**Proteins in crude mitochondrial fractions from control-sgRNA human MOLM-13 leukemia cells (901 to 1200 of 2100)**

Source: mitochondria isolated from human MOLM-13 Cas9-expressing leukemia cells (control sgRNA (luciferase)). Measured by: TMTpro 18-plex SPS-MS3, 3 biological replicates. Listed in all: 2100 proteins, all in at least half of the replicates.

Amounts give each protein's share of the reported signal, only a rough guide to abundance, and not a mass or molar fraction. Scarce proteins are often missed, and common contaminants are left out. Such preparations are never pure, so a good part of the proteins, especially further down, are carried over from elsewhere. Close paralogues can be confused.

symbol,protein_id,name,abundance (ppm),annotated_in
SMAP,O00193,Small acidic protein,350,
RPL36,Q9Y3U8,Large ribosomal subunit protein eL36,350,cytoplasm and cytosol
PSMC3,P17980,26S proteasome regulatory subunit 6A,350,cytoplasm and nucleus
CTSG,P08311,Cathepsin G,350,cell membrane and cytoplasmic granule
RPS6KA3,P51812,Ribosomal protein S6 kinase alpha-3,350,nucleus and cytoplasm
ILVBL,A1L0T0,2-hydroxyacyl-CoA lyase 2,350,endoplasmic reticulum
PTGES2,Q9H7Z7,Prostaglandin E synthase 2,350,Golgi and cytoplasm
DNAJB1,P25685,DnaJ homolog subfamily B member 1,350,cytoplasm and nucleus
UGP2,Q16851,UTP--glucose-1-phosphate uridylyltransferase,350,cytoplasm
POLR1E,Q9GZS1,DNA-directed RNA polymerase I subunit RPA49,350,nucleus and nucleolus
EFHD2,Q96C19,EF-hand domain-containing protein D2,350,membrane raft
VPS33A,Q96AX1,Vacuolar protein sorting-associated protein 33A,350,cytoplasmic vesicle and late endosome membrane
CSE1L,P55060,Exportin-2,350,cytoplasm and nucleus
PI4KA,P42356,Phosphatidylinositol 4-kinase alpha,340,cytoplasm and cell membrane
HSD17B10,Q99714,3-hydroxyacyl-CoA dehydrogenase type-2,340,mitochondrion
ACSL4,O60488,Long-chain-fatty-acid--CoA ligase 4,340,mitochondrion and peroxisome
PLXDC2,Q6UX71,Plexin domain-containing protein 2,340,membrane
APOOL,Q6UXV4,MICOS complex subunit MIC27,340,mitochondrion
PCCA,P05165,"Propionyl-CoA carboxylase alpha chain, mitochondrial",340,mitochondrion
MDN1,Q9NU22,Midasin,340,nucleus and nucleolus
ST13,P50502,Hsc70-interacting protein,340,cytoplasm
RTN3,O95197,Reticulon-3,340,endoplasmic reticulum and Golgi
RPL13,P26373,Large ribosomal subunit protein eL13,340,cytoplasm
ATP5PF,P18859,"ATP synthase peripheral stalk subunit F6, mitochondrial",340,mitochondrion
DHRS7,Q9Y394,Dehydrogenase/reductase SDR family member 7,340,endoplasmic reticulum
MRPS11,P82912,Small ribosomal subunit protein uS11m,340,mitochondrion
PREP,P48147,Prolyl endopeptidase,340,cytoplasm
PAK2,Q13177,Serine/threonine-protein kinase PAK 2,340,cytoplasm and nucleus
STOML2,Q9UJZ1,"Stomatin-like protein 2, mitochondrial",340,cell membrane and mitochondrion
SLC25A46,Q96AG3,Mitochondrial outer membrane protein SLC25A46,340,mitochondrion
ACOT13,Q9NPJ3,Acyl-coenzyme A thioesterase 13,340,cytoplasm and cytosol
PRPF19,Q9UMS4,Pre-mRNA-processing factor 19,340,nucleus and nucleoplasm
MRPL3,P09001,Large ribosomal subunit protein uL3m,340,mitochondrion
ELOB,Q15370,Elongin-B,340,nucleus
BAG6,P46379,Large proline-rich protein BAG6,340,cytoplasm and cytosol
SRP9,P49458,Signal recognition particle 9 kDa protein,340,cytoplasm
CORO1C,Q9ULV4,Coronin-1C,340,cell membrane and cell projection
PPP6C,O00743,Serine/threonine-protein phosphatase 6 catalytic subunit,330,mitochondrion and cytoplasm
GHITM,Q9H3K2,Growth hormone-inducible transmembrane protein,330,mitochondrion
DNAJC7,Q99615,DnaJ homolog subfamily C member 7,330,cytoplasm and nucleus
RPL38,P63173,Large ribosomal subunit protein eL38,330,cytoplasm
TMPO,P42167,"Lamina-associated polypeptide 2, isoforms beta/gamma",330,nucleus and cytoplasm
LGALS3,P17931,Galectin-3,330,cytoplasm and nucleus
DIMT1,Q9UNQ2,Dimethyladenosine transferase,330,nucleus and nucleoplasm
SCRIB,Q14160,Protein scribble homolog,330,cell membrane and cell junction
HEATR1,Q9H583,HEAT repeat-containing protein 1,330,nucleus and nucleolus
PCM1,Q15154,Pericentriolar material 1 protein,330,cytoplasm and cytoskeleton
NUCB1,Q02818,Nucleobindin-1,330,Golgi and cytoplasm
MAN2A1,Q16706,Alpha-mannosidase 2,330,Golgi
TIPRL,O75663,TIP41-like protein,330,cytoplasm
APAF1,O14727,Apoptotic protease-activating factor 1,330,cytoplasm
GOPC,Q9HD26,Golgi-associated PDZ and coiled-coil motif-containing protein,330,cytoplasm and Golgi
ABCF2,Q9UG63,ATP-binding cassette sub-family F member 2,330,
PCNA,P12004,Proliferating cell nuclear antigen,330,nucleus
ANXA5,P08758,Annexin A5,330,
PFKP,Q01813,"ATP-dependent 6-phosphofructokinase, platelet type",330,cytoplasm
FECH,P22830,"Ferrochelatase, mitochondrial",330,mitochondrion
COPG2,Q9UBF2,Coatomer subunit gamma-2,330,cytoplasm and cytosol
NCAM1,P13591,Neural cell adhesion molecule 1,330,cell membrane and secreted
SPCS3,P61009,Signal peptidase complex subunit 3,330,endoplasmic reticulum
RAB18,Q9NP72,Ras-related protein Rab-18,330,endoplasmic reticulum and Golgi
MRTO4,Q9UKD2,mRNA turnover protein 4 homolog,330,nucleus and nucleolus
FASTKD2,Q9NYY8,"FAST kinase domain-containing protein 2, mitochondrial",330,mitochondrion
PREB,Q9HCU5,Guanine nucleotide-exchange factor SEC12,320,endoplasmic reticulum and nucleus
PSMA3,P25788,Proteasome subunit alpha type-3,320,cytoplasm and nucleus
MGAT1,P26572,"Alpha-1,3-mannosyl-glycoprotein 2-beta-N-acetylglucosaminyltransferase",320,Golgi and cytoplasm
COX7A2L,O14548,"Cytochrome c oxidase subunit 7A2-like, mitochondrial",320,mitochondrion
SPTLC1,O15269,Serine palmitoyltransferase 1,320,endoplasmic reticulum
NAPG,Q99747,Gamma-soluble NSF attachment protein,320,membrane and Golgi
ALG1,Q9BT22,Chitobiosyldiphosphodolichol beta-mannosyltransferase,320,endoplasmic reticulum
PRMT5,O14744,Protein arginine N-methyltransferase 5,320,cytoplasm and nucleus
RNASE2,P10153,Non-secretory ribonuclease,320,lysosome and cytoplasmic granule
RPS14,P62263,Small ribosomal subunit protein uS11,320,cytoplasm and nucleus
PDS5B,Q9NTI5,Sister chromatid cohesion protein PDS5 homolog B,320,nucleus
VSIR,Q9H7M9,V-type immunoglobulin domain-containing suppressor of T-cell activation,320,cell membrane
AIMP1,Q12904,Aminoacyl tRNA synthase complex-interacting multifunctional protein 1,320,nucleus and cytoplasm
PPID,Q08752,Peptidyl-prolyl cis-trans isomerase D,320,cytoplasm and nucleus
LACTB,P83111,"Serine beta-lactamase-like protein LACTB, mitochondrial",320,mitochondrion
HCFC1,P51610,Host cell factor 1,310,cytoplasm and nucleus
MAIP1,Q8WWC4,"m-AAA protease-interacting protein 1, mitochondrial",310,mitochondrion
F11R,Q9Y624,Junctional adhesion molecule A,310,cell junction and tight junction
ATP5IF1,Q9UII2,"ATPase inhibitor, mitochondrial",310,mitochondrion
EEFSEC,P57772,Selenocysteine-specific elongation factor,310,cytoplasm and nucleus
HNRNPA0,Q13151,Heterogeneous nuclear ribonucleoprotein A0,310,nucleus
NDUFS6,O75380,"NADH dehydrogenase [ubiquinone] iron-sulfur protein 6, mitochondrial",310,mitochondrion
TRPV2,Q9Y5S1,Transient receptor potential cation channel subfamily V member 2,310,cell membrane and cytoplasm
SEC61B,P60468,Protein transport protein Sec61 subunit beta,310,endoplasmic reticulum
BCLAF1,Q9NYF8,Bcl-2-associated transcription factor 1,310,cytoplasm and nucleus
IGF2BP2,Q9Y6M1,Insulin-like growth factor 2 mRNA-binding protein 2,310,nucleus and cytoplasm
NSUN2,Q08J23,RNA cytosine C(5)-methyltransferase NSUN2,310,nucleus and nucleolus
PEBP1,P30086,Phosphatidylethanolamine-binding protein 1,310,cytoplasm
XAB2,Q9HCS7,Pre-mRNA-splicing factor SYF1,310,nucleus
DENND3,A2RUS2,DENN domain-containing protein 3,310,cytoplasm
SIAE,Q9HAT2,Sialate O-acetylesterase,310,lysosome and cytoplasm
HMGCL,P35914,"Hydroxymethylglutaryl-CoA lyase, mitochondrial",310,mitochondrion and peroxisome
GALNT7,Q86SF2,N-acetylgalactosaminyltransferase 7,310,Golgi
MAPKAPK2,P49137,MAP kinase-activated protein kinase 2,310,cytoplasm and nucleus
ELMO1,Q92556,Engulfment and cell motility protein 1,310,cytoplasm and cell membrane
MRPL46,Q9H2W6,Large ribosomal subunit protein mL46,310,mitochondrion
RALA,P11233,Ras-related protein Ral-A,310,cell membrane and cleavage furrow
TMOD2,Q9NZR1,Tropomodulin-2,310,cytoplasm and cytoskeleton
SCO1,O75880,"Protein SCO1 homolog, mitochondrial",310,mitochondrion
UBE2L3,P68036,Ubiquitin-conjugating enzyme E2 L3,310,nucleus and cytoplasm
THRAP3,Q9Y2W1,Thyroid hormone receptor-associated protein 3,310,nucleus and nucleoplasm
NDUFA5,Q16718,NADH dehydrogenase [ubiquinone] 1 alpha subcomplex subunit 5,310,mitochondrion
HDLBP,Q00341,Vigilin,310,cytoplasm and nucleus
FOXRED1,Q96CU9,FAD-dependent oxidoreductase domain-containing protein 1,310,mitochondrion
MRPS2,Q9Y399,Small ribosomal subunit protein uS2m,310,mitochondrion
MAGT1,Q9H0U3,Dolichyl-diphosphooligosaccharide--protein glycosyltransferase subunit MAGT1,310,cell membrane and endoplasmic reticulum
BRIX1,Q8TDN6,Ribosome biogenesis protein BRX1 homolog,310,nucleus and nucleolus
PSMD6,Q15008,26S proteasome non-ATPase regulatory subunit 6,310,
MRPS35,P82673,Small ribosomal subunit protein mS35,310,mitochondrion
ARPC3,O15145,Actin-related protein 2/3 complex subunit 3,300,cytoplasm and cytoskeleton
PLXNB2,O15031,Plexin-B2,300,cell membrane
SLC25A10,Q9UBX3,Mitochondrial dicarboxylate carrier,300,mitochondrion
DCXR,Q7Z4W1,L-xylulose reductase,300,membrane
MTX1,Q13505,Metaxin-1,300,membrane and mitochondrion
AKR1A1,P14550,Aldo-keto reductase family 1 member A1,300,cytoplasm and cytosol
SFXN4,Q6P4A7,Sideroflexin-4,300,mitochondrion
AIP,O00170,AH receptor-interacting protein,300,cytoplasm
PGD,P52209,"6-phosphogluconate dehydrogenase, decarboxylating",300,cytoplasm
FKBP5,Q13451,Peptidyl-prolyl cis-trans isomerase FKBP5,300,cytoplasm and nucleus
SNX2,O60749,Sorting nexin-2,300,early endosome membrane and cell projection
RAB3GAP2,Q9H2M9,Rab3 GTPase-activating protein non-catalytic subunit,300,cytoplasm and endoplasmic reticulum
GADD45GIP1,Q8TAE8,Large ribosomal subunit protein mL64,300,mitochondrion and nucleus
GLS,O94925,"Glutaminase kidney isoform, mitochondrial",300,mitochondrion and cytoplasm
RTCA,O00442,RNA 3'-terminal phosphate cyclase,300,nucleus and nucleoplasm
S100A9,P06702,Protein S100-A9,300,secreted and cytoplasm
NDUFB10,O96000,NADH dehydrogenase [ubiquinone] 1 beta subcomplex subunit 10,300,mitochondrion
DHTKD1,Q96HY7,2-oxoadipate dehydrogenase complex component E1,300,mitochondrion
FLOT2,Q14254,Flotillin-2,300,cell membrane and membrane
NAP1L4,Q99733,Nucleosome assembly protein 1-like 4,300,nucleus and cytoplasm
CEBPA,P49715,CCAAT/enhancer-binding protein alpha,300,nucleus and nucleolus
MAT2A,P31153,S-adenosylmethionine synthase isoform type-2,300,
SLC25A15,Q9Y619,Mitochondrial ornithine transporter 1,300,mitochondrion
PPT1,P50897,Palmitoyl-protein thioesterase 1,300,lysosome and secreted
UTP18,Q9Y5J1,U3 small nucleolar RNA-associated protein 18 homolog,300,nucleus and nucleolus
TMX2,Q9Y320,Thioredoxin-related transmembrane protein 2,300,endoplasmic reticulum and mitochondrion
IGF2BP1,Q9NZI8,Insulin-like growth factor 2 mRNA-binding protein 1,300,nucleus and cytoplasm
GPAA1,O43292,GPI-anchor transamidase component GPAA1,300,endoplasmic reticulum
NDUFV2,P19404,"NADH dehydrogenase [ubiquinone] flavoprotein 2, mitochondrial",290,mitochondrion
AGPAT5,Q9NUQ2,1-acyl-sn-glycerol-3-phosphate acyltransferase epsilon,290,endoplasmic reticulum and nucleus
PKN1,Q16512,Serine/threonine-protein kinase N1,290,cytoplasm and nucleus
HCK,P08631,Tyrosine-protein kinase HCK,290,lysosome and membrane
YME1L1,Q96TA2,ATP-dependent zinc metalloprotease YME1L1,290,mitochondrion
NIBAN1,Q9BZQ8,Protein Niban 1,290,cytoplasm and membrane
GTPBP3,Q969Y2,"5-taurinomethyluridine-[tRNA] synthase subunit GTPB3, mitochondrial",290,mitochondrion and cytoplasm
MAN1A2,O60476,"Mannosyl-oligosaccharide 1,2-alpha-mannosidase IB",290,Golgi
GOLGB1,Q14789,Golgin subfamily B member 1,290,Golgi
EMC3,Q9P0I2,ER membrane protein complex subunit 3,290,endoplasmic reticulum
TNPO2,O14787,Transportin-2,290,cytoplasm and nucleus
ANP32B,Q92688,Acidic leucine-rich nuclear phosphoprotein 32 family member B,290,nucleus and cytoplasm
ATP5F1D,P30049,"ATP synthase F(1) complex subunit delta, mitochondrial",290,mitochondrion
ELMOD2,Q8IZ81,ELMO domain-containing protein 2,290,
YWHAB,P31946,14-3-3 protein beta/alpha,290,cytoplasm and melanosome
EIF3K,Q9UBQ5,Eukaryotic translation initiation factor 3 subunit K,290,nucleus and cytoplasm
PRTN3,P24158,Myeloblastin,290,cytoplasmic granule and secreted
EIF2S2,P20042,Eukaryotic translation initiation factor 2 subunit 2,290,cytoplasm and cytosol
SDC2,P34741,Syndecan-2,290,membrane
RPS20,P60866,Small ribosomal subunit protein uS10,290,cytoplasm
MED16,Q9Y2X0,Mediator of RNA polymerase II transcription subunit 16,290,nucleus
COQ5,Q5HYK3,"2-methoxy-6-polyprenyl-1,4-benzoquinol methylase, mitochondrial",290,mitochondrion
SF3B5,Q9BWJ5,Splicing factor 3B subunit 5,280,nucleus
MAPRE1,Q15691,Microtubule-associated protein RP/EB family member 1,280,cytoplasm and cytoskeleton
GEMIN5,Q8TEQ6,Gem-associated protein 5,280,nucleus and nucleoplasm
ECSIT,Q9BQ95,"Evolutionarily conserved signaling intermediate in Toll pathway, mitochondrial",280,cytoplasm and nucleus
BPNT2,Q9NX62,"Golgi-resident adenosine 3',5'-bisphosphate 3'-phosphatase",280,Golgi
YWHAE,P62258,14-3-3 protein epsilon,280,nucleus and cytoplasm
PSMA4,P25789,Proteasome subunit alpha type-4,280,cytoplasm and nucleus
PTPN1,P18031,Tyrosine-protein phosphatase non-receptor type 1,280,endoplasmic reticulum
LGALS9,O00182,Galectin-9,280,cytoplasm and nucleus
CNPY2,Q9Y2B0,Protein canopy homolog 2,280,endoplasmic reticulum
ELANE,P08246,Neutrophil elastase,280,cytoplasmic vesicle and phagosome
MRPL15,Q9P015,Large ribosomal subunit protein uL15m,280,mitochondrion
PSMD11,O00231,26S proteasome non-ATPase regulatory subunit 11,280,nucleus and cytoplasm
GLRX3,O76003,Glutaredoxin-3,280,cytoplasm and cytosol
ANXA7,P20073,Annexin A7,280,
EIF3M,Q7L2H7,Eukaryotic translation initiation factor 3 subunit M,280,cytoplasm
SUGT1,Q9Y2Z0,Protein SGT1 homolog,280,cytoplasm and nucleus
FAM162A,Q96A26,Protein FAM162A,280,mitochondrion
NAA50,Q9GZZ1,N-alpha-acetyltransferase 50,280,cytoplasm and nucleus
GNAQ,P50148,Guanine nucleotide-binding protein G(q) subunit alpha,280,cell membrane and Golgi
GRSF1,Q12849,G-rich sequence factor 1,280,mitochondrion and cytoplasm
SRRT,Q9BXP5,Serrate RNA effector molecule homolog,280,nucleus and nucleoplasm
UPF1,Q92900,Regulator of nonsense transcripts 1,280,cytoplasm and p-body
SUPT16H,Q9Y5B9,FACT complex subunit SPT16,280,nucleus and chromosome
RGS19,P49795,Regulator of G-protein signaling 19,280,membrane
MYL6,P60660,Myosin light polypeptide 6,280,
RER1,O15258,Protein RER1,280,Golgi
TUBB4B,P68371,Tubulin beta-4B chain,280,cytoplasm and cytoskeleton
ARAF,P10398,Serine/threonine-protein kinase A-Raf,280,
MRPL12,P52815,Large ribosomal subunit protein bL12m,280,mitochondrion
SMARCD2,Q92925,SWI/SNF-related matrix-associated actin-dependent regulator of chromatin subfamily D member 2,280,nucleus
ACTN1,P12814,Alpha-actinin-1,280,cytoplasm and cytoskeleton
SMC2,O95347,Structural maintenance of chromosomes protein 2,280,nucleus and cytoplasm
PUM3,Q15397,Pumilio homolog 3,280,nucleus and nucleolus
AP1M1,Q9BXS5,AP-1 complex subunit mu-1,280,Golgi and cytoplasmic vesicle
STK4,Q13043,Serine/threonine-protein kinase 4,270,cytoplasm and nucleus
ANKRD17,O75179,Ankyrin repeat domain-containing protein 17,270,cytoplasm and nucleus
MAN1B1,Q9UKM7,"Endoplasmic reticulum mannosyl-oligosaccharide 1,2-alpha-mannosidase",270,endoplasmic reticulum
EIF4G1,Q04637,Eukaryotic translation initiation factor 4 gamma 1,270,cytoplasm and nucleus
NDUFS4,O43181,"NADH dehydrogenase [ubiquinone] iron-sulfur protein 4, mitochondrial",270,mitochondrion
SNRPD2,P62316,Small nuclear ribonucleoprotein Sm D2,270,cytoplasm and cytosol
ITGB1,P05556,Integrin beta-1,270,cell membrane and cell projection
CD74,P04233,HLA class II histocompatibility antigen gamma chain,270,cell membrane and endoplasmic reticulum
ABCF1,Q8NE71,ATP-binding cassette sub-family F member 1,270,cytoplasm and nucleus
DECR2,Q9NUI1,"Peroxisomal 2,4-dienoyl-CoA reductase [(3E)-enoyl-CoA-producing]",270,peroxisome
PTGES3,Q15185,Prostaglandin E synthase 3,270,cytoplasm
SEC61A1,P61619,Protein transport protein Sec61 subunit alpha isoform 1,270,endoplasmic reticulum
PIGT,Q969N2,GPI-anchor transamidase component PIGT,270,endoplasmic reticulum
AP2S1,P53680,AP-2 complex subunit sigma,270,cell membrane and membrane
NRAS,P01111,GTPase NRas,270,cell membrane and Golgi
NDUFA13,Q9P0J0,NADH dehydrogenase [ubiquinone] 1 alpha subcomplex subunit 13,270,mitochondrion and nucleus
RFC5,P40937,Replication factor C subunit 5,270,nucleus
CAPNS1,P04632,Calpain small subunit 1,270,cytoplasm and cell membrane
COPS8,Q99627,COP9 signalosome complex subunit 8,270,cytoplasm and nucleus
CPOX,P36551,"Oxygen-dependent coproporphyrinogen-III oxidase, mitochondrial",270,mitochondrion
SNRNP70,P08621,U1 small nuclear ribonucleoprotein 70 kDa,270,nucleus and nucleoplasm
HVCN1,Q96D96,Voltage-gated hydrogen channel 1,270,cell membrane and apical cell membrane
MOGS,Q13724,Mannosyl-oligosaccharide glucosidase,270,endoplasmic reticulum
LYPLAL1,Q5VWZ2,Lysophospholipase-like protein 1,270,cytoplasm and cytosol
SDHC,Q99643,"Succinate dehydrogenase cytochrome b560 subunit, mitochondrial",270,mitochondrion
POLR2A,P24928,DNA-directed RNA polymerase II subunit RPB1,260,nucleus and cytoplasm
CAV1,Q03135,Caveolin-1,260,Golgi and cell membrane
NDUFS7,O75251,"NADH dehydrogenase [ubiquinone] iron-sulfur protein 7, mitochondrial",260,mitochondrion
DNMT1,P26358,DNA (cytosine-5)-methyltransferase 1,260,nucleus
PRAM1,Q96QH2,PML-RARA-regulated adapter molecule 1,260,
SNX6,Q9UNH7,Sorting nexin-6,260,early endosome and early endosome membrane
ALDH5A1,P51649,"Succinate-semialdehyde dehydrogenase, mitochondrial",260,mitochondrion
ACADSB,P45954,"Short/branched chain specific acyl-CoA dehydrogenase, mitochondrial",260,mitochondrion
NUP214,P35658,Nuclear pore complex protein Nup214,260,nucleus and nuclear pore complex
COX6C,P09669,Cytochrome c oxidase subunit 6C,260,mitochondrion
INSR,P06213,Insulin receptor,260,cell membrane and late endosome
GOLM2,Q6P4E1,Protein GOLM2,260,membrane
PPP2CB,P62714,Serine/threonine-protein phosphatase 2A catalytic subunit beta isoform,260,cytoplasm and nucleus
SEPTIN9,Q9UHD8,Septin-9,260,cytoplasm and cytoskeleton
WDR12,Q9GZL7,Ribosome biogenesis protein WDR12,260,nucleus and nucleolus
MRPS23,Q9Y3D9,Small ribosomal subunit protein mS23,260,mitochondrion
GRK2,P25098,Beta-adrenergic receptor kinase 1,260,cytoplasm and cell membrane
HNRNPH1,P31943,Heterogeneous nuclear ribonucleoprotein H,260,nucleus and nucleoplasm
DDB1,Q16531,DNA damage-binding protein 1,260,cytoplasm and nucleus
VASP,P50552,Vasodilator-stimulated phosphoprotein,260,cytoplasm and cytoskeleton
MICU1,Q9BPX6,"Calcium uptake protein 1, mitochondrial",260,mitochondrion
PRKAR1A,P10644,cAMP-dependent protein kinase type I-alpha regulatory subunit,260,cell membrane
TOMM22,Q9NS69,Mitochondrial import receptor subunit TOM22 homolog,260,mitochondrion
LRRC57,Q8N9N7,Leucine-rich repeat-containing protein 57,260,membrane
RPL26,P61254,Large ribosomal subunit protein uL24,250,cytoplasm
CGAS,Q8N884,Cyclic GMP-AMP synthase,250,nucleus and chromosome
NDUFAF3,Q9BU61,NADH dehydrogenase [ubiquinone] 1 alpha subcomplex assembly factor 3,250,nucleus and mitochondrion
ANXA1,P04083,Annexin A1,250,nucleus and cytoplasm
DUT,P33316,"Deoxyuridine 5'-triphosphate nucleotidohydrolase, mitochondrial",250,nucleus and mitochondrion
ABCD3,P28288,ATP-binding cassette sub-family D member 3,250,peroxisome
SCAMP1,O15126,Secretory carrier-associated membrane protein 1,250,Golgi and recycling endosome membrane
FARS2,O95363,"Phenylalanine--tRNA ligase, mitochondrial",250,mitochondrion
FAHD1,Q6P587,"Oxaloacetate tautomerase FAHD1, mitochondrial",250,mitochondrion and cytoplasm
MRPL43,Q8N983,Large ribosomal subunit protein mL43,250,mitochondrion
CTSS,P25774,Cathepsin S,250,lysosome and secreted
NOLC1,Q14978,Nucleolar and coiled-body phosphoprotein 1,250,nucleus and nucleolus
CTSB,P07858,Cathepsin B,250,lysosome and melanosome
PRPS1,P60891,Ribose-phosphate pyrophosphokinase 1,250,
SNAP23,O00161,Synaptosomal-associated protein 23,250,cell membrane and synapse
CYCS,P99999,Cytochrome c,250,mitochondrion
ARFGEF2,Q9Y6D5,Brefeldin A-inhibited guanine nucleotide-exchange protein 2,250,cytoplasm and membrane
RPA1,P27694,Replication protein A 70 kDa DNA-binding subunit,250,nucleus and pml body
MYO18A,Q92614,Unconventional myosin-XVIIIa,250,Golgi and cytoplasm
CALM3,P0DP25,Calmodulin-3,250,cytoplasm and cytoskeleton
APEX1,P27695,DNA repair nuclease/redox regulator APEX1,250,nucleus and nucleolus
EMD,P50402,Emerin,250,nucleus
PRKAA1,Q13131,5'-AMP-activated protein kinase catalytic subunit alpha-1,250,cytoplasm and nucleus
AUP1,Q9Y679,Lipid droplet-regulating VLDL assembly factor AUP1,250,endoplasmic reticulum and lipid droplet
BLVRB,P30043,Flavin reductase (NADPH),240,cytoplasm
TIMM10,P62072,Mitochondrial import inner membrane translocase subunit Tim10,240,mitochondrion
GSR,P00390,"Glutathione reductase, mitochondrial",240,mitochondrion and cytoplasm
DNAJC13,O75165,DnaJ homolog subfamily C member 13,240,early endosome and early endosome membrane
PRDX4,Q13162,Peroxiredoxin-4,240,cytoplasm and endoplasmic reticulum
PSMC1,P62191,26S proteasome regulatory subunit 4,240,cytoplasm and nucleus
HCCS,P53701,Holocytochrome c-type synthase,240,mitochondrion and membrane
WDFY1,Q8IWB7,WD repeat and FYVE domain-containing protein 1,240,early endosome
IRF2BP2,Q7Z5L9,Interferon regulatory factor 2-binding protein 2,240,cytoplasm and nucleus
ASNS,P08243,Asparagine synthetase [glutamine-hydrolyzing],240,
JAGN1,Q8N5M9,Protein jagunal homolog 1,240,endoplasmic reticulum
SEPTIN6,Q14141,Septin-6,240,cytoplasm and cytoskeleton
SEPTIN2,Q15019,Septin-2,240,cytoplasm and cytoskeleton
NDUFB11,Q9NX14,"NADH dehydrogenase [ubiquinone] 1 beta subcomplex subunit 11, mitochondrial",240,mitochondrion
FDPS,P14324,Farnesyl pyrophosphate synthase,240,cytoplasm
FAU,P62861,Ubiquitin-like FUBI-ribosomal protein eS30 fusion protein,240,cytoplasm and nucleus
UQCC1,Q9NVA1,Ubiquinol-cytochrome c reductase complex assembly factor 1,240,mitochondrion and cytoplasmic vesicle
OPA3,Q9H6K4,Optic atrophy 3 protein,240,mitochondrion
TTC27,Q6P3X3,Tetratricopeptide repeat protein 27,240,
CD180,Q99467,CD180 antigen,240,cell membrane
BCAT2,O15382,"Branched-chain-amino-acid aminotransferase, mitochondrial",240,mitochondrion
RRP1,P56182,Ribosomal RNA processing protein 1 homolog A,240,nucleus and nucleolus
OCIAD1,Q9NX40,OCIA domain-containing protein 1,240,endosome
EMC7,Q9NPA0,Endoplasmic reticulum membrane protein complex subunit 7,240,endoplasmic reticulum
NCAPD2,Q15021,Condensin complex subunit 1,240,nucleus and cytoplasm
SRSF1,Q07955,Serine/arginine-rich splicing factor 1,240,cytoplasm and nucleus
SSR4,P51571,Translocon-associated protein subunit delta,240,endoplasmic reticulum
PMVK,Q15126,Phosphomevalonate kinase,240,cytoplasm and cytosol
RBBP7,Q16576,Histone-binding protein RBBP7,240,nucleus
PSMC2,P35998,26S proteasome regulatory subunit 7,240,cytoplasm